TMEM160 (Transmembrane protein 160) in Sus scrofa

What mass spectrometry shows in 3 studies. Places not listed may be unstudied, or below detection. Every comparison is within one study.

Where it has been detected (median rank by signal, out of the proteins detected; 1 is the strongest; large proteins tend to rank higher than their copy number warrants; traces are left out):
• proximal colon	#2300 of 3500 (1 study)
• pancreatic ductal organoids	#3600 of 8300 (1 study)
• cecum	#2400 of 3500 (1 study)
• anterior pituitary cells	#4300 of 6400 (1 study)